## EOG090X0IZN (60S ribosomal protein L35a) in Daphnia magna

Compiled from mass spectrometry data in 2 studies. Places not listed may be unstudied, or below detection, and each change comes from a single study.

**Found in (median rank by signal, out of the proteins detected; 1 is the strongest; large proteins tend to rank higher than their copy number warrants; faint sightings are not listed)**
gut; #200 of 5000 (1 study)
whole body; #280 of 4400 (1 study)
whole organism; #320 of 2300 (1 study)